Heme oxygenase PigA (pigA) in Pseudomonas aeruginosa [G3XCZ8]

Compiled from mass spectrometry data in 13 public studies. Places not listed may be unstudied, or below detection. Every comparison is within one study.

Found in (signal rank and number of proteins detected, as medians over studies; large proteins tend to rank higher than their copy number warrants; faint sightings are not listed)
- cultured cells: rank 1300 of 2900 (10 studies, middle half 1000 to 1900)
- cultured cells (Pseudomonas aeruginosa with Pseudomonas phage phiKZ): rank 1500 of 3300 (1 study)
- intracellular in epithelial cells (Pseudomonas aeruginosa with Homo sapiens): rank 2100 of 4200 (1 study)

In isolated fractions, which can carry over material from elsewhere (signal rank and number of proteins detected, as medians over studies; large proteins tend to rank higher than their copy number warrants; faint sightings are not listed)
- cultured cells, membranes: rank 930 of 3600 (1 study)

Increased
- hydrogen peroxide (2 h) vs untreated 2 h control, in Pseudomonas aeruginosa clinical isolate LESB58 grown in cation-adjusted Mueller-Hinton broth: 2.9x (n=4)

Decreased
- chlorhexidine-adapted strain vs parent strain, in 24 h biofilms of Pseudomonas aeruginosa clinical isolate (parent strain): 19x (n=3)
- piperacillin (4 h) vs untreated 4 h control, in Pseudomonas aeruginosa clinical isolate LESB58 grown in cation-adjusted Mueller-Hinton broth: 3.3x (n=4)

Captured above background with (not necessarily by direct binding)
- heme probe IW39 vs DMSO, cells grown in minimal medium, in probe-labelled, biotin-enriched proteins from Pseudomonas aeruginosa PAO1 cells: 13x (n=4)
- heme probe IW02 vs DMSO, in probe-labelled, biotin-enriched proteins from Pseudomonas aeruginosa PAO1 cells: 61x (n=4)
- heme probe IW28 vs DMSO, in probe-labelled, biotin-enriched proteins from Pseudomonas aeruginosa PAO1 cells: 100x (n=4)